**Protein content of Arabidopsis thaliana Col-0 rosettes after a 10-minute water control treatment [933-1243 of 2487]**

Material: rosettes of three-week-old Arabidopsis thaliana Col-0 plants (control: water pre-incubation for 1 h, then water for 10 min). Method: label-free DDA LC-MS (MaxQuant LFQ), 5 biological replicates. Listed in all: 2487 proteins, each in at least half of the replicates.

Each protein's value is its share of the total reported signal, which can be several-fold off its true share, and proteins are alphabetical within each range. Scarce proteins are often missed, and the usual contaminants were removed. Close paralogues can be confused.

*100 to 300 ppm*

| gene | accession | protein name |
| --- | --- | --- |
| 4CLL7 | Q9M0X9 | 4-coumarate--CoA ligase-like 7 |
| AAC1 | P31167 | ADP,ATP carrier protein 1, mitochondrial |
| AAE7 | Q8VZF1 | Acetate/butyrate--CoA ligase AAE7, peroxisomal |
| ABCF1 | Q9FJH6 | ABC transporter F family member 1 |
| ACLB-2 | Q9FGX1 | ATP-citrate synthase beta chain protein 2 |
| ACX1 | O65202 | Peroxisomal acyl-coenzyme A oxidase 1 |
| ACX4 | Q96329 | Acyl-coenzyme A oxidase 4, peroxisomal |
| AHASS1 | Q93YZ7 | Acetolactate synthase small subunit 1, chloroplastic |
| AHASS2 | Q9FFF4 | Acetolactate synthase small subunit 2, chloroplastic |
| AHB2 | O24521 | Anaerobic nitrite reductase AHB2 |
| AIM1 | Q9ZPI6 | Peroxisomal fatty acid beta-oxidation multifunctional protein AIM1 |
| AK2 | O23653 | Aspartokinase 2, chloroplastic |
| AKHSDH1 | Q9SA18 | Bifunctional aspartokinase/homoserine dehydrogenase 1, chloroplastic |
| ALDH10A9 | Q9STS1 | Aminoaldehyde dehydrogenase ALDH10A9, peroxisomal |
| ALDH12A1 | Q8VZC3 | Delta-1-pyrroline-5-carboxylate dehydrogenase 12A1, mitochondrial |
| ALDH5F1 | Q9SAK4 | Succinate-semialdehyde dehydrogenase, mitochondrial |
| ALDH6B2 | Q0WM29 | Methylmalonate-semialdehyde dehydrogenase [acylating], mitochondrial |
| APA1 | O65390 | Aspartic proteinase A1 |
| APP1 | F4JQH3 | Aminopeptidase P1 |
| APP2 | Q8RY11 | Aminopeptidase P2 |
| APS2 | Q43870 | ATP sulfurylase 2 |
| At1g02150 | Q8LPS6 | Pentatricopeptide repeat-containing protein At1g02150 |
| AT1G03220.1 | AT1G03220.1 | secreted aspartic protease 2 |
| At1g06550 | Q9SHJ8 | 3-hydroxyisobutyryl-CoA hydrolase-like protein 5 |
| At1g06650 | Q8H1S4 | 1-aminocyclopropane-1-carboxylate oxidase homolog 3 |
| At1g15270 | AT1G15270 | Uncharacterized protein At1g15270 |
| At1g18070 | AT1G18070 | T10F20.8 protein |
| AT1G20220.1 | AT1G20220.1 |  |
| At1g21065 | AT1G21065 | Uncharacterized protein At1g21065 |
| At1g21670 | AT1G21670 | (thale cress) hypothetical protein |
| At1g26550 | AT1G26550 | Peptidyl-prolyl cis-trans isomerase |
| At1g27090 | AT1G27090 | (thale cress) hypothetical protein |
| AT1G29250.1 | AT1G29250.1 | INVOLVED IN rRNA PROCESSING 5 |
| At1g32220 | Q9FVR6 | Uncharacterized protein At1g32220, chloroplastic |
| AT1G48860.1 | AT1G48860.1 | 5-enolpyruvylshikimate-3-phosphate synthase |
| At1g56580 | AT1G56580 | SMALLER WITH VARIABLE BRANCHES |
| At1g57770 | AT1G57770 | FAD/NAD(P)-binding oxidoreductase family protein |
| At1g60000 | AT1G60000 | AT1G60000 protein |
| At1g63660 | AT1G63660 | GMP synthase [glutamine-hydrolyzing] |
| At1g79720 | AT1G79720 | (thale cress) hypothetical protein |
| At2g17340 | Q949P3 | Damage-control phosphatase At2g17340 |
| At2g18110 | Q9SI20 | Elongation factor 1-delta 2 |
| AT2G26740.1 | AT2G26740.1 | soluble epoxide hydrolase |
| At2g28790 | AT2G28790 | Pathogenesis-related thaumatin superfamily protein |
| At2g30695 | AT2G30695 | peptidylprolyl isomerase |
| At2g31390 | Q9SID0 | Probable fructokinase-1 |
| At2g32520 | AT2G32520 | Alpha/beta-Hydrolases superfamily protein |
| At2g33845 | AT2G33845 | Expressed protein |
| At2g34040 | AT2G34040 | Apoptosis inhibitory protein 5 (API5) |
| At2g47710 | AT2G47710 | Adenine nucleotide alpha hydrolases-like superfamily protein |
| At3g01520 | Q8LGG8 | Universal stress protein A-like protein |
| AT3G07720.1 | AT3G07720.1 |  |
| At3g12050 | AT3G12050 | Uncharacterized protein At3g12050 |
| At3g12800 | Q9LTV6 | Peroxisomal 2,4-dienoyl-CoA reductase [(3E)-enoyl-CoA-producing] |
| At3g15360 | Q9SEU6 | Thioredoxin M4, chloroplastic |
| AT3G15690.2 | AT3G15690.2 | biotin/lipoyl attachment domain containing 3, BCCP-Like Protein 2 |
| At3g20790 | AT3G20790 | NAD(P)-binding Rossmann-fold superfamily protein |
| AT3G28300.1 | AT3G28300.1 |  |
| AT3G29185 | AT3G29185 | BIOGENESIS FACTOR REQUIRED FOR ATP SYNTHASE 1 |
| AT3G48720.1 | AT3G48720.1 | DEFICIENT IN CUTIN FERULATE |
| AT3G53750.2 | AT3G53750.2 | actin 3 |
| AT3G56130 | AT3G56130 | biotin/lipoyl attachment domain containing 1, BCCP-Like Protein 3 |
| At3g56460 | AT3G56460 | Enoyl reductase (ER) domain-containing protein |
| At3g57050 | P53780 | Cystathionine beta-lyase, chloroplastic |
| At3g57890 | AT3G57890 | TBCC domain-containing protein 1 |
| At3g59980 | AT3G59980 | (thale cress) hypothetical protein |
| At4g02530 | O22773 | Thylakoid lumenal 16.5 kDa protein, chloroplastic |
| At4g10320 | F4JLM5 | Isoleucine--tRNA ligase, cytoplasmic |
| At4g13360 | Q9T0K7 | 3-hydroxyisobutyryl-CoA hydrolase-like protein 3, mitochondrial |
| AT4G20760.1 | AT4G20760.1 |  |
| At4g21580 | AT4G21580 | Enoyl reductase (ER) domain-containing protein |
| At4g25900 | AT4G25900 | glucose-6-phosphate 1-epimerase |
| At4g27230/RAT5/At1g51060 | O81826 | Probable histone H2A.3 |
| At4g28706 | AT4G28706 | PfkB-like carbohydrate kinase family protein |
| At4g29590 | AT4G29590 | S-adenosyl-L-methionine-dependent methyltransferases superfamily protein |
| At4g29670 | Q8LCT3 | Thioredoxin-like 2-2, chloroplastic |
| At4g30310 | AT4G30310 | FGGY carbohydrate kinase domain-containing protein |
| AT4G31530 | AT4G31530 | Relaxation of qH |
| At4g37550 | AT4G37550 | Acetamidase/Formamidase family protein |
| At4g39150 | AT4G39150 | AT4g39150/T22F8_50 |
| At4g39280 | Q9T034 | Phenylalanine--tRNA ligase alpha subunit, cytoplasmic |
| AT4G39960.2 | AT4G39960.2 | DNA J protein A5 |
| At5g13980 | Q8LPJ3 | Probable alpha-mannosidase At5g13980 |
| At5g17530 | AT5G17530 | phosphoglucomutase (alpha-D-glucose-1,6-bisphosphate-dependent) |
| AT5G17710.3 | AT5G17710.3 | embryo defective 1241, Chloroplast GrpE 1 |
| At5g19440 | AT5G19440 | NAD-dependent epimerase/dehydratase domain-containing protein |
| At5g26710 | O82462 | Glutamate--tRNA ligase, cytoplasmic |
| AT5G36210.1 | AT5G36210.1 |  |
| At5g36230 | AT5G36230 | ARM repeat superfamily protein |
| AT5G37780.1 | AT5G37780.1 | calmodulin 1, TOUCH 1 |
| AT5G38530.1 | AT5G38530.1 | tryptophan synthase beta type 2 |
| AT5G41970.1 | AT5G41970.1 |  |
| At5g45170 | AT5G45170 | Haloacid dehalogenase-like hydrolase (HAD) superfamily protein |
| At5g47840 | Q9FIJ7 | Adenylate kinase 2, chloroplastic |
| At5g48020 | AT5G48020 | 2-oxoglutarate (2OG) and Fe(II)-dependent oxygenase superfamily protein |
| At5g48480 | Q9LV66 | Uncharacterized protein At5g48480 |
| At5g53140 | Q94AT1 | Probable protein phosphatase 2C 76 |
| At5g53850 | Q9FN41 | Probable bifunctional methylthioribulose-1-phosphate dehydratase/enolase-phosphatase E1 |
| At5g58490 | AT5G58490 | NAD-dependent epimerase/dehydratase domain-containing protein |
| At5g64460 | Q9FGF0 | Phosphoglycerate mutase-like protein 1 |
| At5g66470 | Q8VZ74 | GTPase ERA-like, chloroplastic |
| At5g66720 | Q9LVQ8 | Probable protein phosphatase 2C 80 |
| ATP1 | Q9LU63 | Probable pterin-4-alpha-carbinolamine dehydratase, chloroplastic |
| ATTI6 | O22869 | Defensin-like protein 197 |
| AXS1 | Q9ZUY6 | UDP-D-apiose/UDP-D-xylose synthase 1 |
| BCAT4 | Q9LE06 | Methionine aminotransferase BCAT4 |
| BCAT5 | Q9FYA6 | Branched-chain-amino-acid aminotransferase 5, chloroplastic |
| BGAL2 | Q9LFA6 | Beta-galactosidase 2 |
| BIP1 | Q9LKR3 | Heat shock 70 kDa protein BIP1 |
| BXL1 | Q9FGY1 | Beta-D-xylosidase 1 |
| BXL7 | Q9SGZ5 | Probable beta-D-xylosidase 7 |
| CAM6/CAM7 | Q03509 | Calmodulin-6 |
| CCR1 | Q9S9N9 | Cinnamoyl-CoA reductase 1 |
| CER2 | Q39048 | Protein ECERIFERUM 2 |
| CHC1 | Q0WNJ6 | Clathrin heavy chain 1 |
| CLC2 | O04209 | Clathrin light chain 2 |
| CLPR2 | Q9XJ36 | ATP-dependent Clp protease proteolytic subunit-related protein 2, chloroplastic |
| CLPT1 | Q93WL3 | ATP-dependent Clp protease ATP-binding subunit CLPT1, chloroplastic |
| CPN10 | P34893 | 10 kDa chaperonin, mitochondrial |
| CPN10-1 | Q9M1C2 | 10 kDa chaperonin 1, chloroplastic |
| CSY4 | P20115 | Citrate synthase 4, mitochondrial |
| CXE5 | Q9FX94 | Probable carboxylesterase 5 |
| CXE7 | Q9ZQ91 | Probable carboxylesterase 7 |
| CYN | O22683 | Cyanate hydratase |
| CYOP | Q949P2 | Probable cytosolic oligopeptidase A |
| CYP19-2 | Q9SKQ0 | Peptidyl-prolyl cis-trans isomerase CYP19-2 |
| CYP19-3 | Q38867 | Peptidyl-prolyl cis-trans isomerase CYP19-3 |
| CYP26-2 | F4HTT6 | Peptidyl-prolyl cis-trans isomerase CYP26-2, chloroplastic |
| CYS4 | Q84WT8 | Cysteine proteinase inhibitor 4 |
| CYT1 | O22287 | Mannose-1-phosphate guanylyltransferase 1 |
| DAPB1 | O80574 | 4-hydroxy-tetrahydrodipicolinate reductase 1, chloroplastic |
| DCD | F4HYF3 | Bifunctional D-cysteine desulfhydrase/1-aminocyclopropane-1-carboxylate deaminase, mitochondrial |
| DHAR3 | Q8LE52 | Glutathione S-transferase DHAR3, chloroplastic |
| DHDPS1 | Q9LZX6 | 4-hydroxy-tetrahydrodipicolinate synthase 1, chloroplastic |
| DJ1A | Q9FPF0 | Protein DJ-1 homolog A |
| DXS | Q38854 | 1-deoxy-D-xylulose-5-phosphate synthase, chloroplastic |
| EIF4A3 | Q94A52 | Eukaryotic initiation factor 4A-III homolog |
| EIF4B3 | Q9SZP8 | Eukaryotic translation initiation factor 4B3 |
| EMB2369 | Q9XEA0 | Leucine--tRNA ligase, chloroplastic/mitochondrial |
| ENODL19 | Q9STZ8 | Early nodulin-like protein 19 |
| ERD10 | P42759 | Dehydrin ERD10 |
| F3H | Q9S818 | Naringenin,2-oxoglutarate 3-dioxygenase |
| FAP3 | Q9C8L2 | Fatty-acid-binding protein 3, chloroplastic |
| FER4 | Q9S756 | Ferritin-4, chloroplastic |
| FIB2 | Q94AH9 | rRNA 2'-O-methyltransferase fibrillarin 2 |
| FKBP18 | Q9LM71 | Peptidyl-prolyl cis-trans isomerase FKBP18, chloroplastic |
| FLA1 | Q9FM65 | Fasciclin-like arabinogalactan protein 1 |
| FLR1 | Q9LH52 | Leucine-rich repeat protein FLOR 1 |
| FMT | F4J5S1 | Clustered mitochondria protein |
| FOLD4 | O65271 | Bifunctional protein FolD 4, chloroplastic |
| FUM2 | Q9FI53 | Fumarate hydratase 2 |
| G6PD1 | Q43727 | Glucose-6-phosphate 1-dehydrogenase 1, chloroplastic |
| GAL1 | Q9SEE5 | Galactokinase |
| GAPCP1 | Q9SAJ6 | Glyceraldehyde-3-phosphate dehydrogenase GAPCP1, chloroplastic |
| GASA14 | Q9LFR3 | Gibberellin-regulated protein 14 |
| GASA4 | P46690 | Gibberellin-regulated protein 4 |
| GC1 | Q9SJU9 | Epimerase family protein SDR39U1 homolog, chloroplastic |
| GER2 | Q9LMU0 | Putative GDP-L-fucose synthase 2 |
| GGAT2 | Q9S7E9 | Glutamate--glyoxylate aminotransferase 2 |
| GLN1-1 | Q56WN1 | Glutamine synthetase cytosolic isozyme 1-1 |
| GLN1-3 | Q9LVI8 | Glutamine synthetase cytosolic isozyme 1-3 |
| GLUTRBP | Q9LU39 | Glutamyl-tRNA reductase-binding protein, chloroplastic |
| GRF4 | P46077 | 14-3-3-like protein GF14 phi |
| GRF5 | P42645 | 14-3-3-like protein GF14 upsilon |
| GRF7 | Q96300 | 14-3-3-like protein GF14 nu |
| GRF8 | P48348 | 14-3-3-like protein G-BOX factor 14 kappa |
| GRXS12 | Q8LBS4 | Monothiol glutaredoxin-S12, chloroplastic |
| GSDA | Q94BU8 | Guanosine deaminase |
| GSTT1 | Q9ZRT5 | Glutathione S-transferase T1 |
| HCF173 | Q8W4D6 | Protein HIGH CHLOROPHYLL FLUORESCENCE PHENOTYPE 173, chloroplastic |
| HEMA1 | P42804 | Glutamyl-tRNA reductase 1, chloroplastic |
| HEXO1 | A7WM73 | Beta-hexosaminidase 1 |
| HO1 | O48782 | Heme oxygenase 1, chloroplastic |
| HS1 | Q9LUV2 | Stress-response A/B barrel domain-containing protein HS1 |
| HSP90-6 | F4JFN3 | Heat shock protein 90-6, mitochondrial |
| IGPS | P49572 | Indole-3-glycerol phosphate synthase, chloroplastic |
| IMDH2 | P93832 | 3-isopropylmalate dehydrogenase 2, chloroplastic |
| IMDH3 | Q9SA14 | 3-isopropylmalate dehydrogenase 3, chloroplastic |
| IMPA1 | Q96321 | Importin subunit alpha-1 |
| KAS2 | Q9C9P4 | 3-oxoacyl-[acyl-carrier-protein] synthase II, chloroplastic |
| KPNB1 | Q9FJD4 | Importin subunit beta-1 |
| LACS4 | Q9T0A0 | Long chain acyl-CoA synthetase 4 |
| LIP2 | Q9SXP7 | Octanoyltransferase LIP2, mitochondrial |
| LOG8 | Q84MC2 | Cytokinin riboside 5'-monophosphate phosphoribohydrolase LOG8 |
| LOX2 | P38418 | Lipoxygenase 2, chloroplastic |
| LPA3 | Q8H0W0 | Protein LPA3 |
| LYSA1 | Q949X7 | Diaminopimelate decarboxylase 1, chloroplastic |
| MAP1D | Q9FV50 | Methionine aminopeptidase 1D, chloroplastic/mitochondrial |
| MAP65-1 | Q9FLP0 | 65-kDa microtubule-associated protein 1 |
| MBF1A | Q9SJI8 | Multiprotein-bridging factor 1a |
| MBF1B | Q9LXT3 | Multiprotein-bridging factor 1b |
| MBS2 | Q9FFD8 | Protein METHYLENE BLUE SENSITIVITY 2 |
| MKK2 | Q9S7U9 | Mitogen-activated protein kinase kinase 2 |
| MPK4 | Q39024 | Mitogen-activated protein kinase 4 |
| MRF3 | Q8W4Q4 | MA3 DOMAIN-CONTAINING TRANSLATION REGULATORY FACTOR 3 |
| MSI4 | O22607 | WD-40 repeat-containing protein MSI4 |
| NAD-ME1 | Q9SIU0 | NAD-dependent malic enzyme 1, mitochondrial |
| NADP-ME4 | Q9CA83 | NADP-dependent malic enzyme 4, chloroplastic |
| NAGK | Q9SCL7 | Acetylglutamate kinase, chloroplastic |
| ndhH | P56753 | NAD(P)H-quinone oxidoreductase subunit H, chloroplastic |
| NIFS1 | O49543 | Cysteine desulfurase, mitochondrial |
| NSP5 | Q93XW5 | Thiohydroximate-O-sulfate sulfur/sulfate-lyase (nitrile-forming) NSP5 |
| NTF2B | Q9C7F5 | Nuclear transport factor 2B |
| NUDT3 | Q8L831 | Nudix hydrolase 3 |
| NUDT7 | Q9SU14 | Nudix hydrolase 7 |
| OMT1 | Q9FK25 | Flavone 3'-O-methyltransferase 1 |
| OPR1 | Q8LAH7 | 12-oxophytodienoate reductase 1 |
| OPR3 | Q9FUP0 | 12-oxophytodienoate reductase 3 |
| OVA1 | Q9M2T9 | Methionine--tRNA ligase, chloroplastic/mitochondrial |
| OVA4 | Q8RXE9 | Tryptophan--tRNA ligase, chloroplastic/mitochondrial |
| OVA5 | Q9LJE2 | Lysine--tRNA ligase, chloroplastic/mitochondrial |
| OXP1 | Q9FIZ7 | 5-oxoprolinase 1 |
| P67 | Q8GWE0 | Pentatricopeptide repeat-containing protein At4g16390, chloroplastic |
| PAA2 | O81147 | Proteasome subunit alpha type-6-B |
| PAE2 | Q42134 | Proteasome subunit alpha type-5-B |
| PAE3 | O80731 | Pectin acetylesterase 3 |
| PAL1 | P35510 | Phenylalanine ammonia-lyase 1 |
| PAP1 | O81439 | Probable plastid-lipid-associated protein 1, chloroplastic |
| PAP3 | O82291 | Probable plastid-lipid-associated protein 3, chloroplastic |
| PAP9 | Q9M2P7 | Probable plastid-lipid-associated protein 9, chloroplastic |
| PAT | Q9SIE1 | Bifunctional aspartate aminotransferase and glutamate/aspartate-prephenate aminotransferase |
| PAT1 | Q02166 | Anthranilate phosphoribosyltransferase, chloroplastic |
| PATL3 | Q56Z59 | Patellin-3 |
| PBD1 | O23714 | Proteasome subunit beta type-2-A |
| PCK1 | Q9T074 | Phosphoenolpyruvate carboxykinase (ATP) 1 |
| PDC2 | Q9FFT4 | Pyruvate decarboxylase 2 |
| PDF1B | Q9FUZ2 | Peptide deformylase 1B, chloroplastic/mitochondrial |
| PDIL1-4 | Q9FF55 | Protein disulfide isomerase-like 1-4 |
| PER12 | Q96520 | Peroxidase 12 |
| PHOS34 | Q8L4N1 | Universal stress protein PHOS34 |
| PHOT2 | P93025 | Phototropin-2 |
| PKP3 | Q93Z53 | Plastidial pyruvate kinase 3, chloroplastic |
| PMDH1 | O82399 | Malate dehydrogenase 1, peroxisomal |
| PME3 | O49006 | Pectinesterase/pectinesterase inhibitor 3 |
| PMRT15 | Q8GWT4 | Protein arginine N-methyltransferase 1.5 |
| PP2AA1 | Q38845 | Serine/threonine-protein phosphatase 2A 65 kDa regulatory subunit A alpha isoform |
| PPD3 | Q9S720 | PsbP domain-containing protein 3, chloroplastic |
| PPDK | O23404 | Pyruvate, phosphate dikinase 1, chloroplastic |
| PPOX1 | P55826 | Protoporphyrinogen oxidase 1, chloroplastic |
| PRF1 | Q42449 | Profilin-1 |
| PRFB1 | Q9LVY0 | Peptide chain release factor PrfB1, chloroplastic |
| PRXIIF | Q9M7T0 | Peroxiredoxin-2F, mitochondrial |
| psaC | P62090 | Photosystem I iron-sulfur center |
| PSB27-1 | Q9LR64 | Photosystem II repair protein PSB27-H1, chloroplastic |
| PSBO2 | Q9S841 | Oxygen-evolving enhancer protein 1-2, chloroplastic |
| PUR2 | P52420 | Phosphoribosylamine--glycine ligase, chloroplastic |
| PUR5 | Q05728 | Phosphoribosylformylglycinamidine cyclo-ligase, chloroplastic |
| PURU1/PURU2 | Q93YQ3 | Formyltetrahydrofolate deformylase 1, mitochondrial |
| PXM16 | O22941 | Insulin-degrading enzyme-like 1, peroxisomal |
| PYD1 | Q9LVI9 | Dihydropyrimidine dehydrogenase (NADP(+)), chloroplastic |
| PYR4 | O04904 | Dihydroorotase, mitochondrial |
| RABD2B | Q9FPJ4 | Ras-related protein RABD2b |
| RACK1B | Q9C4Z6 | Small ribosomal subunit protein RACK1y |
| RCCR | Q8LDU4 | Red chlorophyll catabolite reductase, chloroplastic |
| RD29A | Q06738 | Low-temperature-induced 78 kDa protein |
| REC1 | F4HS99 | Protein REDUCED CHLOROPLAST COVERAGE 1 |
| REC3 | F4HZK4 | Protein REDUCED CHLOROPLAST COVERAGE 3 |
| RGGA | O23523 | RGG repeats nuclear RNA binding protein A |
| RH11 | Q8LA13 | DEAD-box ATP-dependent RNA helicase 11 |
| RH3 | Q8L7S8 | DEAD-box ATP-dependent RNA helicase 3, chloroplastic |
| RH8 | Q8RXK6 | DEAD-box ATP-dependent RNA helicase 8 |
| RIBA1 | P47924 | Bifunctional riboflavin biosynthesis protein RIBA 1, chloroplastic |
| RIDA | Q94JQ4 | Reactive Intermediate Deaminase A, chloroplastic |
| RPL10AA | Q8VZB9 | Large ribosomal subunit protein uL1z |
| RPL13D | Q9FF90 | Large ribosomal subunit protein eL13x |
| rpl22 | P56795 | Large ribosomal subunit protein uL22c |
| RPL32B | Q9FHG2 | Large ribosomal subunit protein eL32y |
| rpl33 | P56796 | Large ribosomal subunit protein bL33c |
| RPL34C | Q9LJW6 | Large ribosomal subunit protein eL34x |
| RPL35AB/RPL35AA | Q9FZH0 | Large ribosomal subunit protein eL33z |
| RPL35AD/RPL35AC | P51422 | Large ribosomal subunit protein eL33x |
| RPL5B | P49227 | Large ribosomal subunit protein uL18y |
| RPN10 | P55034 | 26S proteasome non-ATPase regulatory subunit 4 homolog |
| RPN5A | Q9FIB6 | 26S proteasome non-ATPase regulatory subunit 12 homolog A |
| RPP2A | P51407 | Large ribosomal subunit protein P2z |
| RPS12C | Q9SKZ3 | Small ribosomal subunit protein eS12y |
| rps15 | P56805 | Small ribosomal subunit protein uS15c |
| RPS16A | Q9SK22 | Small ribosomal subunit protein uS9z |
| RPS21B | Q9M337 | Small ribosomal subunit protein eS21z |
| RPS25B | Q9SIK2 | Small ribosomal subunit protein eS25y |
| RPS7B | Q9M885 | Small ribosomal subunit protein eS7y |
| SBE2.1 | O23647 | 1,4-alpha-glucan-branching enzyme 2-1, chloroplastic/amyloplastic |
| SBP1 | O23264 | Selenium-binding protein 1 |
| SBT1.8 | Q9ZUF6 | Subtilisin-like protease SBT1.8 |
| SDH1-1 | O82663 | Succinate dehydrogenase [ubiquinone] flavoprotein subunit 1, mitochondrial |
| SEC23F | Q8VXX0 | Protein transport protein SEC23 F |
| SEC24A | Q9SFU0 | Protein transport protein SEC24 A |
| SHM2 | Q94C74 | Serine hydroxymethyltransferase 2, mitochondrial |
| SKL2 | O82290 | Probable inactive shikimate kinase like 2, chloroplastic |
| SRK2G/SRK2H | P43292 | Serine/threonine-protein kinase SRK2G |
| SUS1 | P49040 | Sucrose synthase 1 |
| TAT | Q9LVY1 | Tyrosine aminotransferase |
| TIF3B1 | Q9C5Z1 | Eukaryotic translation initiation factor 3 subunit B |
| TIF3D1 | P56820 | Eukaryotic translation initiation factor 3 subunit D |
| TIR | Q9SSN3 | Toll/interleukin-1 receptor-like protein |
| TPL | Q94AI7 | Protein TOPLESS |
| TRN1 | Q8H0U4 | Transportin-1 |
| TTL | Q9LVM5 | Uric acid degradation bifunctional protein TTL |
| TUBA1 | P11139 | Tubulin alpha-1 chain |
| UEV1D | Q9SVD7 | Ubiquitin-conjugating enzyme E2 variant 1D |
| UGT74C1 | Q9SKC1 | UDP-glycosyltransferase 74C1 |
| UGT78D2 | Q9LFJ8 | Flavonol 3-O-glucosyltransferase |
| VDE1 | Q39249 | Violaxanthin de-epoxidase, chloroplastic |
| VEP1 | Q9STX2 | 3-oxo-Delta(4,5)-steroid 5-beta-reductase |
| VHA-D | Q9XGM1 | V-type proton ATPase subunit D |
| VHA-H | Q9LX65 | V-type proton ATPase subunit H |
| VIK | Q9XI87 | Serine/threonine-protein kinase VIK |
| VLN4 | O65570 | Villin-4 |
| XK2 | Q949W8 | Xylulose kinase 2 |
| YCF54 | Q9LVM3 | Protein YCF54, chloroplastic |
| ZEP | Q9FGC7 | Zeaxanthin epoxidase, chloroplastic |